**Homo sapiens Double-strand-break repair protein rad21 homolog (RAD21) [O60216] (entries 1 to 274 of 823)**

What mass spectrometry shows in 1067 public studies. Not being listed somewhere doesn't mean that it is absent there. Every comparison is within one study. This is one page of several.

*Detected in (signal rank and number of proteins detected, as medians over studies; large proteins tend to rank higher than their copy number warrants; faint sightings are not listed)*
monocyte-derived mature dendritic cells | rank 270 of 3900 (1 study)
NCI-H660 cells | rank 510 of 9500 (1 study)
LP-1 cells | rank 670 of 8100 (1 study)
KBM-7 cells | rank 650 of 7500 (1 study)
JJN-3 cells | rank 690 of 8400 (1 study)
VL-17A cells | rank 610 of 6100 (1 study)
NCI-H929 cells | rank 730 of 8500 (1 study)
intermediate monocytes | rank 530 of 4100 (1 study)
T-ALL cells | rank 740 of 7500 (1 study)
RC-K8 cells | rank 770 of 7800 (1 study)
NCI-H1568 cells | rank 750 of 7200 (1 study)
1BR3-hTERT cells | rank 760 of 7400 (1 study)
KYSE-270 cells | rank 810 of 8300 (1 study)
OPM-2 cells | rank 840 of 8100 (1 study)
peripheral blood AML blasts | rank 710 of 5500 (1 study)
D283 Med cells | rank 940 of 9600 (1 study)
OCI-Ly1 cells | rank 860 of 7900 (1 study)
iPSC-derived neural cells | rank 910 of 8300 (1 study)
medulloblastoma | rank 880 of 7700 (2 studies, 740 to 1000)
QBI-293 cells | rank 850 of 7000 (1 study)
CD8+ CAR-T cells | rank 830 of 6400 (1 study)
acute myeloid leukemia cells | rank 680 of 4300 (1 study)
HCCLM3 cells | rank 810 of 5800 (1 study)
skin tumor | rank 860 of 6500 (1 study)
TT cells | rank 960 of 8100 (1 study)
HSC-6 cells | rank 610 of 3200 (1 study)
spleen | rank 620 of 3200 (1 study)
COR-L24 cells | rank 1000 of 8500 (1 study)
telencephalic organoids | rank 860 of 5900 (1 study)
MOLT-4 cells | rank 850 of 5600 (2 studies, 760 to 940)
peripheral blood leukemia cells | rank 860 of 5600 (3 studies, 800 to 990)
medulloblastoma tumor | rank 1100 of 8300 (1 study)
brain endothelial cells | rank 1100 of 8500 (1 study)
MEL202 R625G-DEG cells | rank 1100 of 7900 (1 study)
memory T cells | rank 900 of 5500 (1 study)
NALM-6 cells | rank 1100 of 8100 (1 study)
tumor pericytes | rank 910 of 5600 (1 study)
aortic endothelial cells | rank 1100 of 8600 (1 study)
neural progenitor cells | rank 1000 of 6500 (4 studies, 670 to 2100)
N/TERT-1 keratinocytes | rank 1000 of 6900 (1 study)
CD4+ T cells | rank 1100 of 7700 (3 studies, 820 to 1200)
prostate cancer cells | rank 1100 of 7100 (3 studies, 490 to 1600)
iPSC-derived neuronal cells | rank 1100 of 7600 (1 study)
naive T cells | rank 940 of 5400 (1 study)
DKFZ-BT66 cells | rank 960 of 5700 (1 study)
mobilized peripheral blood CD34+ cells | rank 1200 of 8300 (1 study)
HBLAK cells | rank 630 of 2400 (1 study)
TIG-3 cells | rank 1100 of 6700 (1 study)
MKL-1 cells (Homo sapiens with Merkel cell polyomavirus) | rank 820 of 3900 (1 study)
OE33 cells | rank 970 of 5500 (1 study)
MCF7 and T47D cells | rank 1100 of 7400 (1 study)
HFFF-TERT fibroblasts (Homo sapiens with human cytomegalovirus) | rank 1000 of 5800 (1 study)
CD4+ CAR-T cells | rank 970 of 5100 (1 study)
B-ALL cells | rank 600 of 1800 (1 study)
kidney endothelial cells | rank 1300 of 8500 (1 study)
diffuse intrinsic pontine glioma cells | rank 720 of 2600 (1 study)
HK-2 cells (Homo sapiens with Severe acute respiratory syndrome coronavirus 2) | rank 930 of 4300 (1 study)
OCI cells | rank 760 of 2900 (1 study)
MD55A3 cells | rank 1200 of 7700 (1 study)
WaGa cells (Homo sapiens with Merkel cell polyomavirus) | rank 910 of 4200 (1 study)
CD34+ bone marrow cells | rank 910 of 4100 (1 study)
SW1990 cells | rank 1200 of 7000 (1 study)
LM2 cells | rank 1200 of 7400 (1 study)
lung endothelial cells | rank 1300 of 8500 (1 study)
CD4+CCR6+ T cells | rank 1000 of 5000 (1 study)
SK-N-BE(2) cells (Homo sapiens with Human alphaherpesvirus 3) | rank 1100 of 5600 (1 study)
CD34+ hematopoietic stem/progenitor cells | rank 1200 of 7000 (1 study)
SU.86.86 cells | rank 1300 of 7900 (1 study)
1321N1 cells | rank 1500 of 11000 (1 study)
chronic lymphocytic leukemia cells | rank 920 of 3800 (3 studies, 690 to 1000)
PeTa cells | rank 900 of 3700 (1 study)
cultured breast cell line | rank 1200 of 6900 (1 study)
PSN1 cells | rank 1400 of 8900 (1 study)
cervical squamous cell carcinoma cells | rank 1200 of 6300 (1 study)
naive pluripotent stem cells | rank 990 of 4300 (1 study)
KMS-34 cells | rank 1000 of 4700 (1 study)
gastric cancer cell lines | rank 1300 of 7500 (1 study)
peripheral blood mononuclear cells | rank 1200 of 6100 (4 studies, 540 to 1600)
SNU-C5 cells (Homo sapiens with Escherichia coli) | rank 1500 of 9100 (1 study)
OVCAR-3 cells | rank 1300 of 7300 (3 studies, 1300 to 2500)
RS4;11 cells | rank 1200 of 5800 (1 study)
transplanted colon organoids | rank 1100 of 4700 (1 study)
HMy2.C1R cells | rank 1400 of 7700 (1 study)
HPAC cells | rank 1200 of 6100 (1 study)
liver endothelial cells | rank 1400 of 8400 (1 study)
OMM2.3 cells | rank 900 of 3300 (1 study)
ML-2 cells | rank 1200 of 5800 (1 study)
A-498 cells | rank 1400 of 7400 (1 study)
ERα-CALUX cells | rank 1100 of 4700 (1 study)
leukemic stem/progenitor cells | rank 1400 of 7800 (1 study)
SNU-C5 cells | rank 1400 of 8000 (1 study)
cardiac endothelial cells | rank 1500 of 8400 (1 study)
A549 cells (Homo sapiens with Simian adenovirus Y25 with Severe acute respiratory syndrome coronavirus 2) | rank 1300 of 6400 (1 study)
embryonic stem cells | rank 1400 of 7100 (6 studies, 860 to 1800)
iPSC-derived cardioids | rank 1100 of 4600 (1 study)
MM.1S cells | rank 1200 of 5600 (8 studies, middle half 950 to 1400)
HK-2 cells | rank 1100 of 4600 (2 studies, 910 to 1300)
HL-60 cells | rank 1100 of 4600 (6 studies, 920 to 1800)
LN-229 cells | rank 890 of 2900 (1 study)
AML cells | rank 1300 of 5800 (4 studies, 790 to 4500)
LS180 cells | rank 1700 of 11000 (1 study)
pancreatic cancer cells | rank 1300 of 6300 (3 studies, 1200 to 2900)
JeKo-1 cells | rank 1200 of 5500 (1 study)
DKFZ-BT40 cells | rank 1300 of 5600 (1 study)
EOL-1 cells | rank 1300 of 5900 (1 study)
MDA-MB-231-LM2 cells | rank 1300 of 5600 (1 study)
SH-SY5Y cells | rank 1500 of 7500 (13 studies, middle half 1200 to 1700)
PL-21 cells | rank 1300 of 5700 (1 study)
Panc 10.05 cells | rank 1300 of 5500 (1 study)
HEK293A cells | rank 1100 of 4400 (1 study)
regulatory T cells | rank 950 of 3100 (1 study)
SCC-25 cells | rank 980 of 3300 (1 study)
lymphoma cell lines | rank 1600 of 9100 (1 study)
Ewing sarcoma xenograft tumors (Homo sapiens with Mus musculus) | rank 1300 of 5600 (1 study)
KM12 cells | rank 1300 of 5500 (2 studies, 1100 to 1500)
OCI-AML2 cells | rank 1300 of 5200 (2 studies, 990 to 1500)
ME-1 cells | rank 1300 of 5800 (1 study)
T2 cells | rank 1200 of 4700 (1 study)
SF188 cells | rank 920 of 2800 (1 study)
iPS cells | rank 1000 of 3400 (5 studies, 420 to 2800)
OCI-AML5 cells | rank 1400 of 5900 (1 study)
cultured cancer cells | rank 1600 of 8300 (1 study)
VM-Cub-1 cells | rank 860 of 2400 (1 study)
iPSC-derived cardiomyocyte differentiation culture | rank 1200 of 4400 (1 study)
C-28/I2 cells | rank 1100 of 3800 (1 study)
SaOS-2 cells | rank 1500 of 7000 (1 study)
Burkitt lymphoma tumor | rank 1300 of 4900 (1 study)
293T cells (Homo sapiens with Severe acute respiratory syndrome coronavirus 2) | rank 1600 of 7600 (1 study)
1411H cells | rank 820 of 2100 (1 study)
HEK293T cells (Homo sapiens with Severe acute respiratory syndrome coronavirus 2) | rank 1300 of 5200 (1 study)
HEL92.1.7 cells | rank 1400 of 5800 (1 study)
LPS141 cells | rank 1500 of 6600 (1 study)
fibroblasts (Homo sapiens with Human betaherpesvirus 5) | rank 1500 of 6900 (1 study)
Huh7 cells (Homo sapiens with SARS coronavirus) | rank 1500 of 6500 (1 study)
B cells | rank 1300 of 4900 (2 studies, 1200 to 1400)
embryoid bodies | rank 1600 of 7200 (1 study)
SNU-423 cells | rank 1500 of 6600 (1 study)
RPMI-8226 cells | rank 1500 of 6200 (2 studies, 1200 to 1700)
conventional CD4+ T cells | rank 1000 of 3000 (1 study)
HAP1 cells | rank 1600 of 7100 (11 studies, middle half 1300 to 1600)
T cells | rank 1200 of 4000 (5 studies, 680 to 1600)
HMC3 cells | rank 1700 of 8100 (2 studies, 1400 to 1900)
SW1710 cells | rank 940 of 2500 (1 study)
MAST109 cells | rank 1800 of 8700 (1 study)
fibroblasts (Homo sapiens with Murine respirovirus) | rank 1600 of 7300 (1 study)
thymus | rank 1000 of 3100 (1 study)
blood outgrowth endothelial cells | rank 1700 of 8300 (1 study)
NCI-H292 cells | rank 1500 of 6000 (1 study)
Merkel cell carcinoma xenograft tumor (Homo sapiens with Mus musculus) | rank 2000 of 11000 (1 study)
HFFF-TERT fibroblasts (Homo sapiens with Vaccinia virus) | rank 1600 of 6900 (2 studies)
Flp-In T-REx 293 cells | rank 1700 of 8300 (1 study)
blood neutrophils | rank 1200 of 3800 (9 studies, middle half 1100 to 1600)
AMO-1 cells | rank 1200 of 3900 (2 studies, 880 to 1500)
KCNR cells | rank 1800 of 8700 (1 study)
LNCaP cells | rank 1500 of 6000 (7 studies, 900 to 2300)
PLB-985 cells | rank 1500 of 5900 (1 study)
RT-112 cells | rank 980 of 2600 (2 studies, 840 to 1100)
HFFF-TERT fibroblasts | rank 1600 of 6900 (2 studies)
RKO cells | rank 1500 of 5900 (7 studies, 1200 to 2600)
Hep3B2.1-7 cells | rank 1600 of 6600 (1 study)
induced regulatory T cells | rank 1100 of 3500 (1 study)
tonsil | rank 1400 of 5000 (1 study)
VCaP cells | rank 1500 of 6300 (2 studies, 1000 to 2100)
GAMG cells | rank 1600 of 7000 (2 studies, 1500 to 1700)
CD3+ T cells | rank 1100 of 3100 (1 study)
metastatic tumor | rank 900 of 2100 (1 study)
OMM2.5 cells | rank 1100 of 3400 (1 study)
cancer cell lines | rank 1600 of 6900 (2 studies, 1500 to 1800)
Ewing sarcoma cells | rank 1700 of 7300 (1 study)
PNT1A cells | rank 1400 of 5300 (1 study)
pluripotent stem cells | rank 1500 of 5600 (1 study)
SW620 cells | rank 1600 of 6500 (5 studies, 1100 to 2600)
NCM460 cells | rank 730 of 1300 (1 study)
Mono-Mac-6 cells | rank 1500 of 6000 (1 study)
HEK293 cells | rank 1600 of 6000 (44 studies, middle half 1200 to 1800)
ventricular zone | rank 1000 of 2600 (1 study)
Mast97 cells | rank 1900 of 8700 (1 study)
H441 cells | rank 1700 of 7600 (3 studies, 1100 to 2000)
colon organoids | rank 1400 of 4800 (2 studies, 1300 to 1500)
pleura | rank 1500 of 5500 (1 study)
EGI-1 cells | rank 1500 of 5800 (1 study)
iPSC-derived macrophages | rank 1700 of 7200 (2 studies, 1000 to 2400)
induced pluripotent stem cells | rank 1700 of 7300 (17 studies, middle half 1100 to 1800)
SET-2 cells | rank 1600 of 5900 (1 study)
MDA-MB-468 cells | rank 1600 of 6200 (4 studies, 1400 to 2200)
iPSC-derived retinal pigment epithelium | rank 1800 of 7600 (1 study)
U937 cells | rank 1500 of 5400 (6 studies, 1100 to 1800)
SCC13 cells | rank 1400 of 4400 (1 study)
HCT-15 cells | rank 1600 of 5900 (2 studies, 900 to 2300)
MM6 cells | rank 1600 of 5900 (1 study)
Patu-T cells | rank 1100 of 2800 (1 study)
Hs 578T cells | rank 1600 of 5600 (2 studies, 1200 to 1900)
brainstem organoids | rank 1100 of 3000 (1 study)
CD8+ T cells | rank 1100 of 2600 (1 study)
293T cells | rank 1500 of 5400 (2 studies, 1500 to 1600)
A1847 cells | rank 1400 of 4400 (1 study)
NB1 cells | rank 1900 of 8300 (2 studies, 1500 to 2300)
articular chondrocytes | rank 1800 of 7200 (1 study)
SD-1 cells | rank 1600 of 5700 (1 study)
Ramos cells | rank 1600 of 5500 (4 studies, 1200 to 3600)
SUM159PT cells | rank 1600 of 5600 (5 studies, 690 to 2600)
Jurkat cells | rank 1700 of 6300 (16 studies, middle half 1100 to 2200)
GSC456 glioblastoma stem cells | rank 1800 of 7000 (1 study)
MOLM-13 cells | rank 1500 of 4800 (4 studies, 1200 to 2000)
glioblastoma stem cells | rank 1100 of 2900 (2 studies, 740 to 1500)
H1299 cells | rank 1800 of 7300 (3 studies, 1700 to 4300)
PEO1 cells | rank 1700 of 6300 (1 study)
testis | rank 1600 of 5700 (1 study)
trophectoderm-like cells | rank 2000 of 8600 (1 study)
lung adenocarcinoma cells | rank 1800 of 7100 (2 studies, 610 to 3000)
BT-549 cells | rank 1600 of 5900 (4 studies, 1400 to 2900)
Huh7 cells | rank 1800 of 7300 (10 studies, middle half 1700 to 2200)
MCF-7 cells | rank 1400 of 4600 (30 studies, middle half 1200 to 1800)
HSMM-C3 cells | rank 1400 of 4100 (1 study)
HD-MB03 cells | rank 1400 of 4300 (2 studies, 1200 to 1600)
UT-7 cells | rank 1600 of 5900 (1 study)
adipose-derived stem cells | rank 1200 of 3100 (1 study)
low-density neutrophils | rank 1200 of 3200 (1 study)
22Rv1 cells | rank 1500 of 5200 (7 studies, 1300 to 2500)
Calu-3 cells | rank 1800 of 7400 (2 studies, 1600 to 2100)
KG-1 cells | rank 1700 of 6000 (1 study)
HEK293T cells | rank 1600 of 5500 (41 studies, middle half 1200 to 2100)
peripheral blood leukocytes | rank 1400 of 4100 (1 study)
HPAF-II cells | rank 1500 of 4900 (1 study)
HEK293 Flp-In cells | rank 2000 of 8400 (1 study)
SK-N-BE(2)-C cells | rank 1500 of 4700 (1 study)
SK-BR-3 cells | rank 1600 of 5700 (2 studies, 1500 to 1700)
K029A cells | rank 1800 of 6600 (1 study)
RH36 cells | rank 1400 of 4300 (1 study)
prostate cancer organoids | rank 1800 of 7100 (1 study)
colorectal cancer organoids | rank 1700 of 6200 (3 studies, 1200 to 2700)
Kasumi-1 cells | rank 1500 of 4500 (3 studies, 1400 to 2000)
Expi293F cells | rank 1300 of 3400 (1 study)
SEM cells | rank 2000 of 8100 (1 study)
U1 cells (Homo sapiens with Human immunodeficiency virus 1) | rank 1800 of 6400 (1 study)
glioma stem cells | rank 1800 of 7000 (3 studies, 1600 to 2400)
Caco-2 cells (Homo sapiens with Severe acute respiratory syndrome coronavirus 2) | rank 1600 of 5100 (4 studies, 1400 to 1700)
U2OS cells | rank 1600 of 5400 (17 studies, middle half 1400 to 2200)
low-grade serous ovarian carcinoma cell lines | rank 1600 of 5500 (1 study)
iPSC-derived podocytes | rank 1300 of 3400 (1 study)
double-positive cells | rank 1700 of 5800 (1 study)
451Lu cells | rank 1400 of 4000 (1 study)
neural stem cells | rank 2000 of 8400 (2 studies, 1500 to 2500)
A673 cells | rank 1700 of 5900 (2 studies, 1200 to 2200)
skin-derived mast cells | rank 1400 of 4100 (1 study)
neuroblastoma cells | rank 1100 of 2700 (2 studies, 930 to 1400)
U251 cells | rank 1600 of 5400 (3 studies, 1500 to 1700)
AC16 cells (Homo sapiens with Severe acute respiratory syndrome coronavirus 2) | rank 1500 of 4400 (1 study)
H9 embryonic stem cells | rank 1500 of 4600 (1 study)
Huh7 cells (Homo sapiens with MERS coronavirus) | rank 1800 of 6900 (1 study)
K562 cells | rank 1700 of 6000 (22 studies, middle half 1400 to 2200)
A549-hACE2 cells | rank 1800 of 6700 (1 study)
neurons | rank 1700 of 5800 (1 study)
A549-hACE2 cells (Homo sapiens with Severe acute respiratory syndrome coronavirus 2) | rank 1800 of 6700 (1 study)
KG-1a cells | rank 1700 of 6000 (1 study)
LM3 cells | rank 1600 of 5300 (1 study)
patient-derived glioblastoma cells | rank 1400 of 4100 (1 study)
ARPE-19 cells | rank 1800 of 6600 (2 studies, 1400 to 2200)
stem cell-derived cerebral organoids | rank 1700 of 5600 (1 study)
MV4-11 cells | rank 1800 of 6300 (6 studies, 1100 to 2900)
OCI-AML3 cells | rank 1500 of 4300 (3 studies, 1200 to 1700)
SW480 and SW620 cells | rank 1400 of 3700 (1 study)
SW1463 cells | rank 2100 of 8600 (1 study)
kidney organoids | rank 1400 of 3800 (2 studies, 1200 to 1600)
SupT1 cells | rank 1100 of 2300 (1 study)
AsPC-1 cells | rank 1400 of 4000 (3 studies, 820 to 1500)
THP-1 cells (Homo sapiens with Semliki Forest virus) | rank 1600 of 4900 (1 study)
T24 cells | rank 1500 of 4400 (4 studies, 860 to 2500)
right atrial appendage | rank 1400 of 3900 (1 study)
THP-1 cells | rank 1600 of 5000 (16 studies, middle half 1000 to 1800)
vertebra bone marrow | rank 1700 of 5400 (1 study)
SK-MEL-28 cells | rank 2400 of 11000 (1 study)
lymphoblastoid cells | rank 1400 of 3600 (2 studies, 1000 to 1700)
HT-29 cells | rank 1900 of 7100 (6 studies, 1300 to 2200)